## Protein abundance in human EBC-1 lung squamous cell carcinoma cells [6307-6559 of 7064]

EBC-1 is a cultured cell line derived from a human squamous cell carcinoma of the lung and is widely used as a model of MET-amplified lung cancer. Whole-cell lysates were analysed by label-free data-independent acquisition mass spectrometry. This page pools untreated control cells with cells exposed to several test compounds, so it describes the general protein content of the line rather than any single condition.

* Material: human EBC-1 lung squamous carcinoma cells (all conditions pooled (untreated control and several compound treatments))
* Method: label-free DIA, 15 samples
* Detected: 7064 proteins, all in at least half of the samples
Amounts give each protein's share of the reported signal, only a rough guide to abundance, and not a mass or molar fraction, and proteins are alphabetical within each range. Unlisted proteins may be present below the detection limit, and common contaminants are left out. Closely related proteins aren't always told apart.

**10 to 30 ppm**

| gene | accession | description |
| --- | --- | --- |
| AP4B1 | Q9Y6B7 | AP-4 complex subunit beta-1 |
| ATG14 | Q6ZNE5 | Beclin 1-associated autophagy-related key regulator |
| ATP9A | O75110 | Probable phospholipid-transporting ATPase IIA |
| C2CD2L | O14523 | Phospholipid transfer protein C2CD2L |
| C6orf89 | Q6UWU4 | Bombesin receptor-activated protein C6orf89 |
| CDC37L1 | Q7L3B6 | Hsp90 co-chaperone Cdc37-like 1 |
| CDK8 | P49336 | Cyclin-dependent kinase 8 |
| CEP290 | O15078 | Centrosomal protein of 290 kDa |
| CLOCK | O15516 | Circadian locomoter output cycles protein kaput |
| CNOT8 | Q9UFF9 | CCR4-NOT transcription complex subunit 8 |
| COL17A1 | Q9UMD9 | Collagen alpha-1(XVII) chain |
| CRTC2 | Q53ET0 | CREB-regulated transcription coactivator 2 |
| CTDSP1 | Q9GZU7 | Carboxy-terminal domain RNA polymerase II polypeptide A small phosphatase 1 |
| DDX43 | Q9NXZ2 | Probable ATP-dependent RNA helicase DDX43 |
| DPP8 | Q6V1X1 | Dipeptidyl peptidase 8 |
| DTNBP1 | Q96EV8 | Dysbindin |
| DUSP11 | O75319 | RNA/RNP complex-1-interacting phosphatase |
| ENDOG | Q14249 | Endonuclease G, mitochondrial |
| ETFRF1 | Q6IPR1 | Electron transfer flavoprotein regulatory factor 1 |
| FBXO4 | Q9UKT5 | F-box only protein 4 |
| FBXO45 | P0C2W1 | F-box/SPRY domain-containing protein 1 |
| FLVCR1 | Q9Y5Y0 | Choline/ethanolamine transporter FLVCR1 |
| GGNBP2 | Q9H3C7 | Gametogenetin-binding protein 2 |
| HIRA | P54198 | Protein HIRA |
| HLA-F | P30511 | HLA class I histocompatibility antigen, alpha chain F |
| IFT172 | Q9UG01 | Intraflagellar transport protein 172 homolog |
| KCTD3 | Q9Y597 | BTB/POZ domain-containing protein KCTD3 |
| KIRREL1 | Q96J84 | Kin of IRRE-like protein 1 |
| LRP1 | Q07954 | Prolow-density lipoprotein receptor-related protein 1 |
| MAP2K6 | P52564 | Dual specificity mitogen-activated protein kinase kinase 6 |
| MAPKAPK2 | P49137 | MAP kinase-activated protein kinase 2 |
| MBD1 | Q9UIS9 | Methyl-CpG-binding domain protein 1 |
| MCRS1 | Q96EZ8 | Microspherule protein 1 |
| MCUR1 | Q96AQ8 | Mitochondrial calcium uniporter regulator 1 |
| MFSD6 | Q6ZSS7 | Major facilitator superfamily domain-containing protein 6 |
| MMADHC | Q9H3L0 | Cobalamin trafficking protein CblD |
| MORC3 | Q14149 | MORC family CW-type zinc finger protein 3 |
| MPZL2 | O60487 | Myelin protein zero-like protein 2 |
| MTMR12 | Q9C0I1 | Myotubularin-related protein 12 |
| NFATC3 | Q12968 | Nuclear factor of activated T-cells, cytoplasmic 3 |
| NHLRC3 | Q5JS37 | NHL repeat-containing protein 3 |
| OSBPL7 | Q9BZF2 | Oxysterol-binding protein-related protein 7 |
| PFKFB4 | Q16877 | 6-phosphofructo-2-kinase/fructose-2,6-bisphosphatase 4 |
| PLA2G4A | P47712 | Cytosolic phospholipase A2 |
| POLR1H | Q9P1U0 | DNA-directed RNA polymerase I subunit RPA12 |
| PROSER2 | Q86WR7 | Proline and serine-rich protein 2 |
| PRXL2C | Q7RTV5 | Peroxiredoxin-like 2C |
| RAD51C | O43502 | DNA repair protein RAD51 homolog 3 |
| REL | Q04864 | Proto-oncogene c-Rel |
| RNF168 | Q8IYW5 | E3 ubiquitin-protein ligase RNF168 |
| RUNX2 | Q13950 | Runt-related transcription factor 2 |
| SARAF | Q96BY9 | Store-operated calcium entry-associated regulatory factor |
| SEMA4B | Q9NPR2 | Semaphorin-4B |
| SLC30A5 | Q8TAD4 | Proton-coupled zinc antiporter SLC30A5 |
| SMPD1 | P17405 | Sphingomyelin phosphodiesterase |
| SNX19 | Q92543 | Sorting nexin-19 |
| STIM2 | Q9P246 | Stromal interaction molecule 2 |
| STK33 | Q9BYT3 | Serine/threonine-protein kinase 33 |
| SYTL4 | Q96C24 | Synaptotagmin-like protein 4 |
| TADA2B | Q86TJ2 | Transcriptional adapter 2-beta |
| USP34 | Q70CQ2 | Ubiquitin carboxyl-terminal hydrolase 34 |
| VSNL1 | P62760 | Visinin-like protein 1 |
| WDR24 | Q96S15 | GATOR2 complex protein WDR24 |
| ZFP36L2 | P47974 | mRNA decay activator protein ZFP36L2 |
| ZHX3 | Q9H4I2 | Zinc fingers and homeoboxes protein 3 |
| ZNF280D | Q6N043 | Zinc finger protein 280D |
| ZSCAN21 | Q9Y5A6 | Zinc finger and SCAN domain-containing protein 21 |

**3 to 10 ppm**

| symbol | protein id | description |
| --- | --- | --- |
| ACOX3 | O15254 | Peroxisomal acyl-coenzyme A oxidase 3 |
| ADGRA3 | Q8IWK6 | Adhesion G protein-coupled receptor A3 |
| AFAP1 | Q8N556 | Actin filament-associated protein 1 |
| AKAP11 | Q9UKA4 | A-kinase anchor protein 11 |
| AMBRA1 | Q9C0C7 | Activating molecule in BECN1-regulated autophagy protein 1 |
| ANTXR1 | Q9H6X2 | Anthrax toxin receptor 1 |
| APH1A | Q96BI3 | Gamma-secretase subunit APH-1A |
| ARID5B | Q14865 | AT-rich interactive domain-containing protein 5B |
| ARK2N | Q96B23 | Protein ARK2N |
| ASAP2 | O43150 | Arf-GAP with SH3 domain, ANK repeat and PH domain-containing protein 2 |
| ATF2 | P15336 | Cyclic AMP-dependent transcription factor ATF-2 |
| ATG12 | O94817 | Ubiquitin-like protein ATG12 |
| ATG2B | Q96BY7 | Autophagy-related protein 2 homolog B |
| B3GNT5 | Q9BYG0 | Lactosylceramide 1,3-N-acetyl-beta-D-glucosaminyltransferase |
| B3KY81 | B3KY81 | cDNA FLJ46662 fis, clone TRACH3006800, highly similar to Homo sapiens mucin 16, cell surface associated (MUC16), mRNA |
| B4GALT7 | Q9UBV7 | Beta-1,4-galactosyltransferase 7 |
| B7Z8Y3 | B7Z8Y3 | cDNA FLJ61696, highly similar to Double-stranded RNA-specific adenosine deaminase |
| BASP1 | P80723 | Brain acid soluble protein 1 |
| BCL6 | P41182 | B-cell lymphoma 6 protein |
| BCL9 | O00512 | B-cell CLL/lymphoma 9 protein |
| BICRA | Q9NZM4 | BRD4-interacting chromatin-remodeling complex-associated protein |
| BLTP3A | Q6BDS2 | Bridge-like lipid transfer protein family member 3A |
| C18orf32 | Q8TCD1 | UPF0729 protein C18orf32 |
| CAAP1 | Q9H8G2 | Caspase activity and apoptosis inhibitor 1 |
| CACNA2D1 | P54289 | Voltage-dependent calcium channel subunit alpha-2/delta-1 |
| CCDC186 | Q7Z3E2 | Coiled-coil domain-containing protein 186 |
| CCNYL1 | Q8N7R7 | Cyclin-Y-like protein 1 |
| CCP110 | O43303 | Centriolar coiled-coil protein of 110 kDa |
| CENPQ | Q7L2Z9 | Centromere protein Q |
| CEP63 | Q96MT8 | Centrosomal protein of 63 kDa |
| CHD3 | Q12873 | Chromodomain-helicase-DNA-binding protein 3 |
| CHDH | Q8NE62 | Choline dehydrogenase, mitochondrial |
| CHEK2 | O96017 | Serine/threonine-protein kinase Chk2 |
| CLEC16A | Q2KHT3 | Protein CLEC16A |
| CPEB4 | Q17RY0 | Cytoplasmic polyadenylation element-binding protein 4 |
| CPTP | Q5TA50 | Ceramide-1-phosphate transfer protein |
| CRIM1 | Q9NZV1 | Cysteine-rich motor neuron 1 protein |
| CYP20A1 | Q6UW02 | Cytochrome P450 20A1 |
| CYP2S1 | Q96SQ9 | Cytochrome P450 2S1 |
| DCAF5 | Q96JK2 | DDB1- and CUL4-associated factor 5 |
| DENND10 | Q8TCE6 | DENN domain-containing protein 10 |
| DENND2D | Q9H6A0 | DENN domain-containing protein 2D |
| DENND6A | Q8IWF6 | Protein DENND6A |
| DNAJB9 | Q9UBS3 | DnaJ homolog subfamily B member 9 |
| DOCK9 | Q9BZ29 | Dedicator of cytokinesis protein 9 |
| DPH7 | Q9BTV6 | Diphthine methyltransferase |
| DTNB | O60941 | Dystrobrevin beta |
| DXO | O77932 | Decapping and exoribonuclease protein |
| ENKD1 | Q9H0I2 | Enkurin domain-containing protein 1 |
| EOGT | Q5NDL2 | EGF domain-specific O-linked N-acetylglucosamine transferase |
| EVL | Q9UI08 | Ena/VASP-like protein |
| EXTL2 | Q9UBQ6 | Exostosin-like 2 |
| FAM219A | Q8IW50 | Protein FAM219A |
| FASTKD1 | Q53R41 | FAST kinase domain-containing protein 1, mitochondrial |
| FBXL20 | Q96IG2 | F-box/LRR-repeat protein 20 |
| FBXO28 | Q9NVF7 | F-box only protein 28 |
| FBXO42 | Q6P3S6 | F-box only protein 42 |
| FBXO7 | Q9Y3I1 | F-box only protein 7 |
| FHIP2B | Q86V87 | FHF complex subunit HOOK-interacting protein 2B |
| FIG4 | Q92562 | Polyphosphoinositide phosphatase |
| FOXJ2 | Q9P0K8 | Forkhead box protein J2 |
| FOXO3 | O43524 | Forkhead box protein O3 |
| GAREM1 | Q9H706 | GRB2-associated and regulator of MAPK protein 1 |
| GID4 | Q8IVV7 | Glucose-induced degradation protein 4 homolog |
| GNPDA2 | Q8TDQ7 | Glucosamine-6-phosphate deaminase 2 |
| GNPTAB | Q3T906 | N-acetylglucosamine-1-phosphotransferase subunits alpha/beta |
| GON4L | Q3T8J9 | GON-4-like protein |
| GTF2H4 | Q92759 | General transcription factor IIH subunit 4 |
| GTPBP2 | Q9BX10 | GTP-binding protein 2 |
| HEBP2 | Q9Y5Z4 | Heme-binding protein 2 |
| HERPUD2 | Q9BSE4 | Homocysteine-responsive endoplasmic reticulum-resident ubiquitin-like domain member 2 protein |
| HMGXB4 | Q9UGU5 | HMG domain-containing protein 4 |
| HOOK3 | Q86VS8 | Protein Hook homolog 3 |
| IFNGR1 | P15260 | Interferon gamma receptor 1 |
| INTS15 | Q96N11 | Integrator complex subunit 15 |
| IQCE | Q6IPM2 | IQ domain-containing protein E |
| IREB2 | P48200 | Iron-responsive element-binding protein 2 |
| ITFG1 | Q8TB96 | T-cell immunomodulatory protein |
| ITFG2 | Q969R8 | KICSTOR complex protein ITFG2 |
| JRKL | Q9Y4A0 | Jerky protein homolog-like |
| KAT6A | Q92794 | Histone acetyltransferase KAT6A |
| KBTBD4 | Q9NVX7 | Kelch repeat and BTB domain-containing protein 4 |
| KEAP1 | Q14145 | Kelch-like ECH-associated protein 1 |
| KHNYN | O15037 | Protein KHNYN |
| KLF3 | P57682 | Krueppel-like factor 3 |
| KLF5 | Q13887 | Krueppel-like factor 5 |
| LRRC14 | Q15048 | Leucine-rich repeat-containing protein 14 |
| LYRM1 | O43325 | LYR motif-containing protein 1 |
| MAP3K4 | Q9Y6R4 | Mitogen-activated protein kinase kinase kinase 4 |
| MARVELD2 | Q8N4S9 | MARVEL domain-containing protein 2 |
| MBNL2 | A0A7P0T9I3 | Muscleblind like splicing regulator 2 |
| MBOAT2 | Q6ZWT7 | Membrane-bound glycerophospholipid O-acyltransferase 2 |
| MED7 | O43513 | Mediator of RNA polymerase II transcription subunit 7 |
| METTL15 | A6NJ78 | 12S rRNA N(4)-cytidine methyltransferase METTL15 |
| METTL18 | O95568 | Histidine protein methyltransferase 1 homolog |
| MIB2 | Q96AX9 | E3 ubiquitin-protein ligase MIB2 |
| MIGA2 | Q7L4E1 | Mitoguardin 2 |
| MPDZ | O75970 | Multiple PDZ domain protein |
| MTMR14 | Q8NCE2 | Phosphatidylinositol-3,5-bisphosphate 3-phosphatase MTMR14 |
| MTMR9 | Q96QG7 | Myotubularin-related protein 9 |
| MVB12A | Q96EY5 | Multivesicular body subunit 12A |
| MYH4 | Q9Y623 | Myosin-4 |
| MYO10 | Q9HD67 | Unconventional myosin-X |
| NCOR2 | A0A384DVL6 | Nuclear receptor corepressor 2 |
| NES | P48681 | Nestin |
| NGLY1 | Q96IV0 | Peptide-N(4)-(N-acetyl-beta-glucosaminyl)asparagine amidase |
| NQO2 | P16083 | Ribosyldihydronicotinamide dehydrogenase [quinone] |
| NRBF2 | Q96F24 | Nuclear receptor-binding factor 2 |
| NSD1 | Q96L73 | Histone-lysine N-methyltransferase, H3 lysine-36 specific |
| NT5DC2 | Q9H857 | 5'-nucleotidase domain-containing protein 2 |
| OFD1 | O75665 | Centriole and centriolar satellite protein OFD1 |
| OSBPL2 | Q9H1P3 | Oxysterol-binding protein-related protein 2 |
| PACSIN3 | Q9UKS6 | Protein kinase C and casein kinase substrate in neurons protein 3 |
| PAN2 | Q504Q3 | PAN2-PAN3 deadenylation complex catalytic subunit PAN2 |
| PANX1 | Q96RD7 | Pannexin-1 |
| PBX1 | P40424 | Pre-B-cell leukemia transcription factor 1 |
| PEX13 | Q92968 | Peroxisomal membrane protein PEX13 |
| PHF1 | O43189 | PHD finger protein 1 |
| PICK1 | Q9NRD5 | PRKCA-binding protein |
| PIEZO1 | Q92508 | Piezo-type mechanosensitive ion channel component 1 |
| PIGX | Q8TBF5 | GPI alpha-1,4-mannosyltransferase I, stabilizing subunit |
| PKNOX1 | P55347 | Homeobox protein PKNOX1 |
| PLEKHA7 | Q6IQ23 | Pleckstrin homology domain-containing family A member 7 |
| POGLUT2 | Q6UW63 | Protein O-glucosyltransferase 2 |
| POLR3H | Q9Y535 | DNA-directed RNA polymerase III subunit RPC8 |
| PPP1R37 | O75864 | Protein phosphatase 1 regulatory subunit 37 |
| PUS7L | Q9H0K6 | Pseudouridylate synthase PUS7L |
| R3HDM2 | Q9Y2K5 | R3H domain-containing protein 2 |
| R3HDM4 | Q96D70 | R3H domain-containing protein 4 |
| RHOB | P62745 | Rho-related GTP-binding protein RhoB |
| RNF170 | Q96K19 | E3 ubiquitin-protein ligase RNF170 |
| ROR1 | Q01973 | Inactive tyrosine-protein kinase transmembrane receptor ROR1 |
| RPAP2 | Q8IXW5 | Putative RNA polymerase II subunit B1 CTD phosphatase RPAP2 |
| RRN3 | Q9NYV6 | RNA polymerase I-specific transcription initiation factor RRN3 |
| RSPRY1 | Q96DX4 | RING finger and SPRY domain-containing protein 1 |
| S100P | P25815 | Protein S100-P |
| SAMTOR | Q1RMZ1 | S-adenosylmethionine sensor upstream of mTORC1 |
| SAV1 | Q9H4B6 | Protein salvador homolog 1 |
| SETDB1 | Q15047 | Histone-lysine N-methyltransferase SETDB1 |
| SFT2D3 | Q587I9 | Vesicle transport protein SFT2C |
| SHB | Q15464 | SH2 domain-containing adapter protein B |
| SHKBP1 | Q8TBC3 | SH3KBP1-binding protein 1 |
| SIRT3 | Q9NTG7 | NAD-dependent protein deacetylase sirtuin-3, mitochondrial |
| SLX4 | Q8IY92 | Structure-specific endonuclease subunit SLX4 |
| SMIM8 | Q96KF7 | Small integral membrane protein 8 |
| SORBS1 | Q9BX66 | Sorbin and SH3 domain-containing protein 1 |
| SP110 | Q9HB58 | Sp110 nuclear body protein |
| SPA17 | Q15506 | Sperm surface protein Sp17 |
| SPIRE1 | Q08AE8 | Protein spire homolog 1 |
| SPTLC3 | Q9NUV7 | Serine palmitoyltransferase 3 |
| STARD13 | Q9Y3M8 | StAR-related lipid transfer protein 13 |
| STN1 | Q9H668 | CST complex subunit STN1 |
| TADA1 | Q96BN2 | Transcriptional adapter 1 |
| TGIF1 | Q15583 | Homeobox protein TGIF1 |
| TIFA | Q96CG3 | TRAF-interacting protein with FHA domain-containing protein A |
| TLR3 | O15455 | Toll-like receptor 3 |
| TMEM222 | Q9H0R3 | Transmembrane protein 222 |
| TMEM237 | Q96Q45 | Transmembrane protein 237 |
| TNRC18 | O15417 | Trinucleotide repeat-containing gene 18 protein |
| TSPAN14 | Q8NG11 | Tetraspanin-14 |
| TSR3 | Q9UJK0 | 18S rRNA aminocarboxypropyltransferase |
| UBL3 | O95164 | Ubiquitin-like protein 3 |
| UGGT2 | Q9NYU1 | UDP-glucose:glycoprotein glucosyltransferase 2 |
| VAMP2 | P63027 | Vesicle-associated membrane protein 2 |
| VANGL1 | Q8TAA9 | Vang-like protein 1 |
| VCF1 | Q969W3 | Protein VCF1 |
| VKORC1L1 | Q8N0U8 | Vitamin K epoxide reductase complex subunit 1-like protein 1 |
| VPS26C | O14972 | Vacuolar protein sorting-associated protein 26C |
| WDR19 | Q8NEZ3 | WD repeat-containing protein 19 |
| WDR37 | Q9Y2I8 | WD repeat-containing protein 37 |
| ZBTB9 | Q96C00 | Zinc finger and BTB domain-containing protein 9 |
| ZFAND2B | Q8WV99 | AN1-type zinc finger protein 2B |
| ZNF131 | P52739 | Zinc finger protein 131 |
| ZNF146 | Q15072 | Zinc finger protein OZF |
| ZNF217 | O75362 | Zinc finger protein 217 |
| ZNF407 | Q9C0G0 | Zinc finger protein 407 |
| ZNF451 | Q9Y4E5 | E3 SUMO-protein ligase ZNF451 |
| ZNF48 | Q96MX3 | Zinc finger protein 48 |
| ZNF646 | O15015 | Zinc finger protein 646 |
| ZNF768 | Q9H5H4 | Zinc finger protein 768 |
| ZNF800 | Q2TB10 | Zinc finger protein 800 |
| ZNF827 | Q17R98 | Zinc finger protein 827 |
| ZNFX1 | Q9P2E3 | NFX1-type zinc finger-containing protein 1 |
| ZNRF1 | Q8ND25 | E3 ubiquitin-protein ligase ZNRF1 |
| ZSCAN26 | Q16670 | Zinc finger and SCAN domain-containing protein 26 |
| ZYG11B | Q9C0D3 | Protein zyg-11 homolog B |